Saccharomyces cerevisiae GDH3 (NADP-specific glutamate dehydrogenase 2)

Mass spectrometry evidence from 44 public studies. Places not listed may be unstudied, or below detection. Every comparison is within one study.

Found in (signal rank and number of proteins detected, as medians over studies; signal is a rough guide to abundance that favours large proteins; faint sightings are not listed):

- cultured cells [#710 of 3400 (37 studies, middle half 390 to 1400)]
- colonies [#1000 of 2500 (1 study)]
- meiotic cells [#1100 of 2600 (1 study)]

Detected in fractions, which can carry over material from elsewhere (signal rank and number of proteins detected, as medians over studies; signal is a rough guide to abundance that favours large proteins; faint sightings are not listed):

- cultured cells, mitochondria [#560 of 4100 (1 study)]

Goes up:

- stationary phase vs logarithmic phase, both in YPD medium [Saccharomyces cerevisiae cells]: quantified only in YPD stationary (n=2)
- two-compartment scale-down system with glucose gradients vs single well-mixed chemostat [glucose-limited chemostat cultures of Saccharomyces cerevisiae CEN.PK113-7D]: 1.6-fold (n=18)
- 5 h vs 0 h in sporulation medium [diploid SK1 budding yeast cells]: 2.1-fold (n=3)
- 10 h vs 0 h in sporulation medium [diploid SK1 budding yeast cells]: 2.5-fold (n=3)
- desiccated and rehydrated soluble fraction vs total lysate [clarified lysate of Saccharomyces cerevisiae BY4742 cells from log-phase culture]: 2.4-fold (n=3)
- ethanol vs glucose as carbon source, wild type [Saccharomyces cerevisiae cells]: 10-fold (n=4)
- oleate vs glucose as carbon source [whole cells of Saccharomyces cerevisiae strain BY4741]: 3.5-fold (n=4)

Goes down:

- psr1 psr2 double deletion vs wild type [Saccharomyces cerevisiae P1 strain colonies grown 4 days on GMA medium]: 1.7-fold (n=3)
- nitrogen limitation (C/N 50) vs carbon limitation [Saccharomyces cerevisiae chemostat cultures at dilution rate 0.2 per hour]: 1.5-fold (n=2)
- nitrogen limitation (C/N 115) vs carbon limitation [Saccharomyces cerevisiae chemostat cultures at dilution rate 0.2 per hour]: 2.2-fold (n=2)
- 12 °C vs 30 °C [Saccharomyces cerevisiae bioethanol strain Ethanol Red grown in anaerobic glucose-limited chemostats]: 13-fold (n=3)
- PMR1 deletion vs wild type [Saccharomyces cerevisiae cells grown on synthetic minimal glucose medium for 24 h]: 1.4-fold (n=3)
- Cdc48 C115S mutant vs wild type, at 24 h of growth [Saccharomyces cerevisiae whole-cell lysates from liquid culture]: 2.4-fold (n=4)
- atg13 deletion vs wild type, both under nitrogen starvation [Saccharomyces cerevisiae W303-derived yeast cells]: 1.6-fold (n=3)
- atg13 pho81 double deletion vs wild type, both under nitrogen starvation [Saccharomyces cerevisiae W303-derived yeast cells]: 1.5-fold (n=3)